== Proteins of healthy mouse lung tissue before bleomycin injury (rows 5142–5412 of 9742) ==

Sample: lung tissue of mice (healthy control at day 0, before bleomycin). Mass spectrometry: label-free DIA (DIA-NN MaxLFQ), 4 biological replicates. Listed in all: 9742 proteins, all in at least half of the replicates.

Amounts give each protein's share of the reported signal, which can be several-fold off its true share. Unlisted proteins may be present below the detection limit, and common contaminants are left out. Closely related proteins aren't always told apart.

gene	amount (ppm)	detected_in
Cenpc	14	4/4
Gigyf1	14	4/4
Efnb2	14	4/4
Vnn1	14	4/4
Tmc4	14	4/4
Zfyve27	14	4/4
Laptm4a	14	4/4
Endog	14	4/4
Gna12	14	4/4
Hace1	14	4/4
Thnsl1	14	4/4
Kcnab2	14	4/4
Nt5dc3	14	4/4
Gmeb2	14	4/4
Iqce	14	4/4
Chmp6	14	4/4
Ccdc50	14	4/4
Atxn3	14	4/4
Ms4a1	14	4/4
Tnrc6b	14	4/4
P33monox	14	4/4
Trim65	14	4/4
Champ1	14	4/4
Rilpl1	14	4/4
Sema3a	14	4/4
Zdhhc20	14	4/4
5730455P16Rik	14	4/4
Mthfs	14	4/4
Dgke	14	4/4
Bltp1	14	4/4
Cisd3	14	4/4
Mecom	14	4/4
Pafah2	14	4/4
Ccnd1	14	4/4
Bcl2l14	14	4/4
Stx18	14	4/4
Erbb2	14	4/4
Vps13b	14	4/4
Sfxn2	14	4/4
Tbx5	14	4/4
Ttc28	14	4/4
Nudt12	14	4/4
Virma	14	4/4
Nova2	14	4/4
Gmeb1	14	4/4
Col6a5	14	4/4
Bloc1s4	14	4/4
Saxo4	14	4/4
Gan	14	4/4
Txnrd3	14	4/4
Chdh	14	4/4
Nectin1	14	4/4
Adrb1	14	4/4
Smc2	14	4/4
Epm2aip1	14	4/4
Pi4kb	14	4/4
Prkd1	14	4/4
Cimip2b	14	4/4
Neb	14	4/4
Pof1b	14	4/4
Pcid2	14	4/4
Igkv5-48	14	4/4
Tgfbrap1	14	4/4
Tmem209	14	4/4
Plxnc1	14	4/4
Pex5	14	4/4
Grk6	14	4/4
Cep131	14	4/4
Tram1	14	4/4
Neo1	14	4/4
Fbxl20	14	4/4
Mrps30	14	4/4
Tbx2	14	4/4
Srp19	14	4/4
Clec1b	14	4/4
Nefl	14	4/4
Aspa	14	4/4
Poglut2	14	4/4
Alkbh5	14	4/4
Polr3f	14	4/4
Mettl13	14	4/4
Mrtfb	14	4/4
Nr2f2	14	4/4
Cog3	14	4/4
Terf2	14	4/4
Ngly1	14	4/4
Mtss2	14	4/4
Fkbp7	14	4/4
Exoc6	14	4/4
Pkp3	14	4/4
Prkrip1	14	4/4
Ppp1r13b	14	4/4
Ciapin1	14	4/4
Islr	14	3/4
Arfip2	14	4/4
Pcnx3	14	4/4
Tbc1d2	14	4/4
Scaf8	14	4/4
Pla2g6	14	4/4
Ahr	14	4/4
Gas7	14	4/4
Arg2	14	4/4
Braf	14	4/4
Vps72	14	4/4
Maip1	14	4/4
Cybrd1	14	4/4
Cog8	14	4/4
Prrc2b	14	4/4
Tekt2	14	4/4
Rbm27	14	4/4
Atpaf1	14	4/4
Aamp	14	4/4
Vmp1	14	4/4
Nrp2	14	4/4
Rps17	14	4/4
Znf598	14	4/4
Sidt2	14	4/4
Rictor	14	4/4
Med1	14	4/4
Frmpd1	14	4/4
Agr2	14	3/4
Fam151b	14	4/4
Smarcal1	14	4/4
Eif4e3	14	4/4
Upf3b	14	4/4
Lig3	14	4/4
Slco4c1	14	4/4
Anxa9	14	4/4
Psme3ip1	14	4/4
Phc3	14	4/4
Prph	14	4/4
Sfswap	14	4/4
Actr5	14	4/4
Mcm6	14	4/4
Tor4a	14	4/4
Mad1l1	14	4/4
Trappc14	14	4/4
Aff3	14	4/4
Taf8	14	4/4
Bcl10	14	4/4
Rad50	14	4/4
Srp14	14	4/4
Ccdc12	14	4/4
Ednrb	14	4/4
Gtf3c3	14	4/4
Arid2	14	4/4
Abcd4	14	4/4
Slc6a9	14	4/4
Taf2	14	4/4
Cux1	13	4/4
Alg1	13	4/4
Apobr	13	4/4
Arhgap12	13	4/4
Ogfr	13	4/4
Ccdc88a	13	4/4
Sptbn2	13	4/4
Thada	13	4/4
Cic	13	4/4
Plek	13	4/4
Tmem260	13	4/4
Cluap1	13	4/4
Tsga10	13	4/4
Lcp2	13	4/4
Nmt2	13	4/4
Sorcs2	13	4/4
Lysmd2	13	4/4
Arhgap44	13	4/4
Odad2	13	4/4
Cers4	13	4/4
Sema3e	13	4/4
Mertk	13	4/4
Themis2	13	4/4
Sdf2l1	13	4/4
Efhc2	13	4/4
Dusp14	13	4/4
Irf2bp1	13	4/4
Raver1	13	4/4
Ldb1	13	4/4
Epg5	13	4/4
Cant1	13	4/4
Man2a2	13	4/4
Sec14l1	13	4/4
Eml3	13	4/4
Dhx35	13	4/4
Wwc1	13	4/4
Ppp4r1	13	4/4
Coq8a	13	4/4
Slc35e1	13	4/4
Zswim8	13	4/4
Akr1c13	13	4/4
Timm17b	13	4/4
Nudt4	13	4/4
Kgd4	13	4/4
Gnl3l	13	4/4
Pak1	13	4/4
Rab2b	13	4/4
Vipas39	13	4/4
Sharpin	13	4/4
Rhod	13	4/4
Actn3	13	4/4
Atpaf2	13	4/4
Csf1r	13	4/4
Sos1	13	4/4
Sec13	13	4/4
Dmxl2	13	4/4
Plxna4	13	4/4
Rtkn	13	4/4
Txndc9	13	4/4
Lrsam1	13	4/4
Lhfpl6	13	4/4
env	13	4/4
Lyar	13	4/4
Asf1a	13	4/4
Cd200r1	13	3/4
Chchd6	13	4/4
Mcmbp	13	4/4
Pias2	13	4/4
Nop2	13	4/4
Ncoa7	13	4/4
Gnl3	13	4/4
Srr	13	4/4
Rbl2	13	4/4
Fbln2	13	4/4
Snx33	13	4/4
Arid4a	13	4/4
Sumf1	13	4/4
Spen	13	4/4
Arhgef40	13	4/4
5430402E10Rik	13	4/4
Cdc27	13	4/4
Gtf2a2	13	4/4
Gabarapl1	13	4/4
Bcar3	13	4/4
Cyp26b1	13	3/4
Nelfe	13	4/4
Gfod1	13	4/4
Ndfip1	13	4/4
Fgl2	13	4/4
Nvl	13	4/4
Nckap5	13	4/4
Tvp23b	13	4/4
Vars2	13	4/4
Isca2	13	4/4
Jmjd7	13	4/4
Kel	13	4/4
Casp8ap2	13	2/4
Mrpl39	13	4/4
Fchsd2	13	4/4
Fcn1	13	4/4
Rab5if	13	4/4
Cep152	13	4/4
Maged2	13	4/4
Hps6	13	4/4
Aktip	13	4/4
Sp140	13	4/4
Coq10b	13	4/4
Tacc2	13	4/4
Zyg11b	13	4/4
Pard6g	13	4/4
Pik3ap1	13	4/4
Hdhd5	13	4/4
Matn4	13	4/4
Tmed8	13	4/4
Otud6b	13	4/4
Mgrn1	13	4/4
Cds1	13	4/4
Fyn	13	4/4
RO60	13	4/4
Mef2d	13	4/4
Adgb	13	4/4
Zfyve1	13	4/4